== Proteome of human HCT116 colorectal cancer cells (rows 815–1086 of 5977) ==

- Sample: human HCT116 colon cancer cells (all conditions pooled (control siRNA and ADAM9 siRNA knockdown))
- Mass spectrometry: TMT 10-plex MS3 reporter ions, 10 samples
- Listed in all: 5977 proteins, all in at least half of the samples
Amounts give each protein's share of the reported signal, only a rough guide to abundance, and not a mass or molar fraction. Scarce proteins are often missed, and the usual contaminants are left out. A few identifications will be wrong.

rank	gene_name	protein	amount (%)
815	SF3A2	Splicing factor 3A subunit 2	0.026
816	TUBB3	Tubulin beta-3 chain	0.026
817	MRTO4	mRNA turnover protein 4 homolog	0.026
818	FTH1	Ferritin heavy chain	0.026
819	CTNND1	Catenin delta-1	0.026
820	RBM39	RNA-binding protein 39	0.026
821	PSMB6	Proteasome subunit beta type-6	0.026
822	AK3	GTP:AMP phosphotransferase AK3, mitochondrial	0.026
823	OSBP	Oxysterol-binding protein 1	0.026
824	UBR4	E3 ubiquitin-protein ligase UBR4	0.026
825	HNRNPH3	Heterogeneous nuclear ribonucleoprotein H3	0.025
826	NHERF1	Na(+)/H(+) exchange regulatory cofactor NHE-RF1	0.025
827	ATP1B3	Sodium/potassium-transporting ATPase subunit beta-3	0.025
828	KLC2	Kinesin light chain 2	0.025
829	OGDH	2-oxoglutarate dehydrogenase complex component E1	0.025
830	UFD1	Ubiquitin recognition factor in ER-associated degradation protein 1	0.025
831	ITGA3	Integrin alpha-3	0.025
832	NAA10	N-alpha-acetyltransferase 10	0.025
833	PSMD7	26S proteasome non-ATPase regulatory subunit 7	0.025
834	ADSL	Adenylosuccinate lyase	0.025
835	FKBP5	Peptidyl-prolyl cis-trans isomerase FKBP5	0.025
836	EWSR1	RNA-binding protein EWS	0.025
837	PPME1	Protein phosphatase methylesterase 1	0.025
838	FTSJ3	pre-rRNA 2'-O-ribose RNA methyltransferase FTSJ3	0.025
839	MRPS27	Small ribosomal subunit protein mS27	0.025
840	CAVIN1	Caveolae-associated protein 1	0.025
841	SRSF9	Serine/arginine-rich splicing factor 9	0.025
842	TCERG1	Transcription elongation regulator 1	0.025
843	PNPT1	Polyribonucleotide nucleotidyltransferase 1, mitochondrial	0.025
844	FDPS	Farnesyl pyrophosphate synthase	0.025
845	NUDT21	Cleavage and polyadenylation specificity factor subunit 5	0.025
846	GTF2F1	General transcription factor IIF subunit 1	0.025
847	CTSD	Cathepsin D	0.025
848	ATP5PB	ATP synthase peripheral stalk subunit b, mitochondrial	0.025
849	GSTK1	Glutathione S-transferase kappa 1	0.025
850	MARCKS	Myristoylated alanine-rich C-kinase substrate	0.024
851	FAT1	Protocadherin Fat 1	0.024
852	PSMB3	Proteasome subunit beta type-3	0.024
853	HUWE1	E3 ubiquitin-protein ligase HUWE1	0.024
854	CUL4B	Cullin-4B	0.024
855	HEATR1	HEAT repeat-containing protein 1	0.024
856	KPNA2	Importin subunit alpha-1	0.024
857	USP10	Ubiquitin carboxyl-terminal hydrolase 10	0.024
858	ATP5F1D	ATP synthase F(1) complex subunit delta, mitochondrial	0.024
859	GDI1	Rab GDP dissociation inhibitor alpha	0.024
860	TNKS1BP1	182 kDa tankyrase-1-binding protein	0.024
861	ACTR2	Actin-related protein 2	0.024
862	UBE2K	Ubiquitin-conjugating enzyme E2 K	0.024
863	IARS2	Isoleucine--tRNA ligase, mitochondrial	0.024
864	PRKACA	cAMP-dependent protein kinase catalytic subunit alpha	0.024
865	MLEC	Malectin	0.024
866	RAB10	Ras-related protein Rab-10	0.024
867	SART1	U4/U6.U5 tri-snRNP-associated protein 1	0.024
868	PSMD14	26S proteasome non-ATPase regulatory subunit 14	0.024
869	ACADM	Medium-chain specific acyl-CoA dehydrogenase, mitochondrial	0.024
870	PPP1CA	Serine/threonine-protein phosphatase PP1-alpha catalytic subunit	0.024
871	DPM1	Dolichol-phosphate mannosyltransferase subunit 1	0.024
872	BOP1	Ribosome biogenesis protein BOP1	0.024
873	TMPO	Lamina-associated polypeptide 2, isoform alpha	0.024
874	APRT	Adenine phosphoribosyltransferase	0.024
875	DDX23	Probable ATP-dependent RNA helicase DDX23	0.023
876	UBE2O	(E3-independent) E2 ubiquitin-conjugating enzyme	0.023
877	PTGES2	Prostaglandin E synthase 2	0.023
878	LUC7L3	Luc7-like protein 3	0.023
879	LARP1	La-related protein 1	0.023
880	MANF	Mesencephalic astrocyte-derived neurotrophic factor	0.023
881	NOMO2	BOS complex subunit NOMO2	0.023
882	DDX24	ATP-dependent RNA helicase DDX24	0.023
883	DDX6	Probable ATP-dependent RNA helicase DDX6	0.023
884	F11R	Junctional adhesion molecule A	0.023
885	FAU	Ubiquitin-like FUBI-ribosomal protein eS30 fusion protein	0.023
886	NUP155	Nuclear pore complex protein Nup155	0.023
887	AP1B1	AP-1 complex subunit beta-1	0.023
888	BTF3	Transcription factor BTF3	0.023
889	RRAS2	Ras-related protein R-Ras2	0.023
890	DAP3	Small ribosomal subunit protein mS29	0.023
891	PITPNB	Phosphatidylinositol transfer protein beta isoform	0.023
892	UTP14A	U3 small nucleolar RNA-associated protein 14 homolog A	0.023
893	CAV1	Caveolin-1	0.023
894	ANXA4	Annexin A4	0.023
895	UGP2	UTP--glucose-1-phosphate uridylyltransferase	0.023
896	GRHPR	Glyoxylate reductase/hydroxypyruvate reductase	0.023
897	SPAG9	C-Jun-amino-terminal kinase-interacting protein 4	0.023
898	PRPS2	Ribose-phosphate pyrophosphokinase 2	0.023
899	AGPS	Alkyldihydroxyacetonephosphate synthase, peroxisomal	0.023
900	BUB3	Mitotic checkpoint protein BUB3	0.023
901	CCAR1	Cell division cycle and apoptosis regulator protein 1	0.023
902	SUCLA2	Succinate--CoA ligase [ADP-forming] subunit beta, mitochondrial	0.023
903	RRS1	Ribosome biogenesis regulatory protein homolog	0.023
904	SH3GL1	Endophilin-A2	0.023
905	NOC2L	Nucleolar complex protein 2 homolog	0.022
906	MCM4	DNA replication licensing factor MCM4	0.022
907	DKC1	H/ACA ribonucleoprotein complex subunit DKC1	0.022
908	SUCLG1	Succinate--CoA ligase [ADP/GDP-forming] subunit alpha, mitochondrial	0.022
909	SPINT1	Kunitz-type protease inhibitor 1	0.022
910	UBE2D2	Ubiquitin-conjugating enzyme E2 D2	0.022
911	ATP6V1A	V-type proton ATPase catalytic subunit A	0.022
912	CDK1	Cyclin-dependent kinase 1	0.022
913	RPA1	Replication protein A 70 kDa DNA-binding subunit	0.022
914	RO60	RNA-binding protein RO60	0.022
915	POR	NADPH--cytochrome P450 reductase	0.022
916	APEX1	DNA repair nuclease/redox regulator APEX1	0.022
917	ATP5MG	ATP synthase F(0) complex subunit g, mitochondrial	0.022
918	ELP1	Elongator complex protein 1	0.022
919	CAT	Catalase	0.022
920	SRPRA	Signal recognition particle receptor subunit alpha	0.022
921	PLCB3	1-phosphatidylinositol 4,5-bisphosphate phosphodiesterase beta-3	0.022
922	MYO1B	Unconventional myosin-Ib	0.022
923	AP3D1	AP-3 complex subunit delta-1	0.022
924	PTPN1	Tyrosine-protein phosphatase non-receptor type 1	0.022
925	RPS27	Small ribosomal subunit protein eS27	0.022
926	CYB5R3	NADH-cytochrome b5 reductase 3	0.022
927	SMU1	WD40 repeat-containing protein SMU1	0.022
928	TRIP12	E3 ubiquitin-protein ligase	0.022
929	ZC3H15	Zinc finger CCCH domain-containing protein 15	0.022
930	TTLL12	Tubulin--tyrosine ligase-like protein 12	0.022
931	VPS4B	Vacuolar protein sorting-associated protein 4B	0.022
932	PFDN4	Prefoldin subunit 4	0.022
933	TRIM72	Tripartite motif-containing protein 72	0.022
934	ALDH18A1	Delta-1-pyrroline-5-carboxylate synthase	0.022
935	BPNT1	3'(2'),5'-bisphosphate nucleotidase 1	0.022
936	SNRPA1	U2 small nuclear ribonucleoprotein A'	0.022
937	HK1	Hexokinase-1	0.022
938	SF1	Splicing factor 1	0.022
939	ATXN10	Ataxin-10	0.022
940	TUBB2A/TUBB2B	Tubulin beta-2A chain	0.022
941	MYDGF	Myeloid-derived growth factor	0.022
942	DPYSL2	Dihydropyrimidinase-related protein 2	0.022
943	BAZ1B	Tyrosine-protein kinase BAZ1B	0.022
944	RRP1B	Ribosomal RNA processing protein 1 homolog B	0.022
945	SLC1A5	Neutral amino acid transporter B(0)	0.022
946	ACOT13	Acyl-coenzyme A thioesterase 13	0.022
947	GCLC	Glutamate--cysteine ligase catalytic subunit	0.022
948	NRDC	Nardilysin	0.022
949	ISYNA1	Inositol-3-phosphate synthase 1	0.022
950	RPS21	Small ribosomal subunit protein eS21	0.021
951	XPO5	Exportin-5	0.021
952	PPA2	Inorganic pyrophosphatase 2, mitochondrial	0.021
953	CD2AP	CD2-associated protein	0.021
954	UBE2M	NEDD8-conjugating enzyme Ubc12	0.021
955	EDC4	Enhancer of mRNA-decapping protein 4	0.021
956	OAT	Ornithine aminotransferase, mitochondrial	0.021
957	TOMM22	Mitochondrial import receptor subunit TOM22 homolog	0.021
958	SRSF7	Serine/arginine-rich splicing factor 7	0.021
959	EIF3M	Eukaryotic translation initiation factor 3 subunit M	0.021
960	COPS4	COP9 signalosome complex subunit 4	0.021
961	EBNA1BP2	Probable rRNA-processing protein EBP2	0.021
962	NHLRC2	NHL repeat-containing protein 2	0.021
963	PPP5C	Serine/threonine-protein phosphatase 5	0.021
964	NDUFS2	NADH dehydrogenase [ubiquinone] iron-sulfur protein 2, mitochondrial	0.021
965	CKMT1A	Creatine kinase U-type, mitochondrial	0.021
966	TPD52	Tumor protein D52	0.021
967	PDS5A	Sister chromatid cohesion protein PDS5 homolog A	0.021
968	NUP133	Nuclear pore complex protein Nup133	0.021
969	MRPS7	Small ribosomal subunit protein uS7m	0.021
970	EIF4E	Eukaryotic translation initiation factor 4E	0.021
971	TXNDC12	Thioredoxin domain-containing protein 12	0.021
972	OSBPL8	Oxysterol-binding protein-related protein 8	0.021
973	COX5A	Cytochrome c oxidase subunit 5A, mitochondrial	0.021
974	TOMM40	Mitochondrial import receptor subunit TOM40 homolog	0.021
975	UNC45A	Protein unc-45 homolog A	0.021
976	PTRH2	Peptidyl-tRNA hydrolase 2, mitochondrial	0.021
977	SRSF6	Serine/arginine-rich splicing factor 6	0.021
978	PSMB1	Proteasome subunit beta type-1	0.021
979	NDUFA4	Cytochrome c oxidase subunit NDUFA4	0.021
980	NUP98	Nuclear pore complex protein Nup98-Nup96	0.021
981	CPSF6	Cleavage and polyadenylation specificity factor subunit 6	0.021
982	GALE	UDP-glucose 4-epimerase	0.021
983	MYG1	MYG1 exonuclease	0.021
984	EHD1	EH domain-containing protein 1	0.021
985	NUP205	Nuclear pore complex protein Nup205	0.021
986	FAM3C	Protein FAM3C	0.021
987	PDP1	[Pyruvate dehydrogenase [acetyl-transferring]]-phosphatase 1, mitochondrial	0.021
988	DCTPP1	dCTP pyrophosphatase 1	0.021
989	OGA	Protein O-GlcNAcase	0.021
990	SMCHD1	Structural maintenance of chromosomes flexible hinge domain-containing protein 1	0.021
991	RCN1	Reticulocalbin-1	0.02
992	RNH1	Ribonuclease inhibitor	0.02
993	DNAJC7	DnaJ homolog subfamily C member 7	0.02
994	EEA1	Early endosome antigen 1	0.02
995	CLUH	Clustered mitochondria protein homolog	0.02
996	TMX1	Thioredoxin-related transmembrane protein 1	0.02
997	DYNC1I2	Cytoplasmic dynein 1 intermediate chain 2	0.02
998	RAB18	Ras-related protein Rab-18	0.02
999	CNOT1	CCR4-NOT transcription complex subunit 1	0.02
1000	MT-CO2	Cytochrome c oxidase subunit 2	0.02
1001	UCHL5	Ubiquitin carboxyl-terminal hydrolase isozyme L5	0.02
1002	GORASP2	Golgi reassembly-stacking protein 2	0.02
1003	EIF5	Eukaryotic translation initiation factor 5	0.02
1004	PRPF3	U4/U6 small nuclear ribonucleoprotein Prp3	0.02
1005	FBXO2	F-box only protein 2	0.02
1006	PCMT1	Protein-L-isoaspartate(D-aspartate) O-methyltransferase	0.02
1007	TOMM34	Mitochondrial import receptor subunit TOM34	0.02
1008	ESRP1	Epithelial splicing regulatory protein 1	0.02
1009	RTN4	Reticulon-4	0.02
1010	H1-10	Histone H1.10	0.02
1011	GDA	Guanine deaminase	0.02
1012	MRPS23	Small ribosomal subunit protein mS23	0.02
1013	ADSS2	Adenylosuccinate synthetase isozyme 2	0.02
1014	PALLD	Palladin	0.02
1015	RBM8A	RNA-binding protein 8A	0.02
1016	DNAJA1	DnaJ homolog subfamily A member 1	0.02
1017	TWF2	Twinfilin-2	0.02
1018	RRP1	Ribosomal RNA processing protein 1 homolog A	0.02
1019	NUDT5	ADP-sugar pyrophosphatase	0.02
1020	AP2M1	AP-2 complex subunit mu	0.02
1021	PGAM5	Serine/threonine-protein phosphatase PGAM5, mitochondrial	0.02
1022	PRRC2A	Protein PRRC2A	0.02
1023	SNRPE	Small nuclear ribonucleoprotein E	0.02
1024	RPL8	Large ribosomal subunit protein uL2	0.019
1025	KLC1	Kinesin light chain 1	0.019
1026	GNAS	Guanine nucleotide-binding protein G(s) subunit alpha isoforms short	0.019
1027	DNAJB11	DnaJ homolog subfamily B member 11	0.019
1028	DNAJC9	DnaJ homolog subfamily C member 9	0.019
1029	NIBAN2	Protein Niban 2	0.019
1030	PFAS	Phosphoribosylformylglycinamidine synthase	0.019
1031	RAB2A	Ras-related protein Rab-2A	0.019
1032	MTHFD2	Bifunctional methylenetetrahydrofolate dehydrogenase/cyclohydrolase, mitochondrial	0.019
1033	HEXB	Beta-hexosaminidase subunit beta	0.019
1034	PCNP	PEST proteolytic signal-containing nuclear protein	0.019
1035	NPLOC4	Nuclear protein localization protein 4 homolog	0.019
1036	ARF6	ADP-ribosylation factor 6	0.019
1037	TSFM	Elongation factor Ts, mitochondrial	0.019
1038	ROCK2	Rho-associated protein kinase 2	0.019
1039	CYFIP1	Cytoplasmic FMR1-interacting protein 1	0.019
1040	DYNC1LI1	Cytoplasmic dynein 1 light intermediate chain 1	0.019
1041	DCXR	L-xylulose reductase	0.019
1042	CRKL	Crk-like protein	0.019
1043	SRP14	Signal recognition particle 14 kDa protein	0.019
1044	MOV10	Helicase MOV-10	0.019
1045	NUP107	Nuclear pore complex protein Nup107	0.019
1046	ITPR3	Inositol 1,4,5-trisphosphate-gated calcium channel ITPR3	0.019
1047	ME2	NAD-dependent malic enzyme, mitochondrial	0.019
1048	PFKL	ATP-dependent 6-phosphofructokinase, liver type	0.019
1049	SYMPK	Symplekin	0.019
1050	EPCAM	Epithelial cell adhesion molecule	0.019
1051	GBF1	Golgi-specific brefeldin A-resistance guanine nucleotide exchange factor 1	0.019
1052	SOD2	Superoxide dismutase [Mn], mitochondrial	0.019
1053	FUBP3	Far upstream element-binding protein 3	0.019
1054	RBP1	Retinol-binding protein 1	0.019
1055	NAP1L4	Nucleosome assembly protein 1-like 4	0.019
1056	ACO1	Cytoplasmic aconitate hydratase	0.019
1057	PDLIM7	PDZ and LIM domain protein 7	0.019
1058	PRPF4	U4/U6 small nuclear ribonucleoprotein Prp4	0.019
1059	TP53BP1	TP53-binding protein 1	0.019
1060	PFDN6	Prefoldin subunit 6	0.019
1061	SUMF1	Formylglycine-generating enzyme	0.019
1062	TFG	Protein TFG	0.019
1063	SMC2	Structural maintenance of chromosomes protein 2	0.019
1064	SEC22B	Vesicle-trafficking protein SEC22b	0.019
1065	SNRPC	U1 small nuclear ribonucleoprotein C	0.019
1066	PAFAH1B1	Platelet-activating factor acetylhydrolase IB subunit beta	0.019
1067	RFC4	Replication factor C subunit 4	0.019
1068	GATD3	Glutamine amidotransferase-like class 1 domain-containing protein 3, mitochondrial	0.019
1069	IK	Protein Red	0.019
1070	STK39	non-specific serine/threonine protein kinase	0.018
1071	PLCH1	1-phosphatidylinositol 4,5-bisphosphate phosphodiesterase eta-1	0.018
1072	ACTR1A	Alpha-centractin	0.018
1073	AHSA1	Activator of 90 kDa heat shock protein ATPase homolog 1	0.018
1074	TFAM	Transcription factor A, mitochondrial	0.018
1075	CHERP	Calcium homeostasis endoplasmic reticulum protein	0.018
1076	COPS2	COP9 signalosome complex subunit 2	0.018
1077	EIF1AX	Eukaryotic translation initiation factor 1A, X-chromosomal	0.018
1078	ISOC1	Isochorismatase domain-containing protein 1	0.018
1079	ACSL3	Fatty acid CoA ligase Acsl3	0.018
1080	DFFA	DNA fragmentation factor subunit alpha	0.018
1081	DBNL	Drebrin-like protein	0.018
1082	SSR1	Translocon-associated protein subunit alpha	0.018
1083	MRPS22	Small ribosomal subunit protein mS22	0.018
1084	SLC25A1	Tricarboxylate transport protein, mitochondrial	0.018
1085	MCM7	DNA replication licensing factor MCM7	0.018
1086	SEC24C	Protein transport protein Sec24C	0.018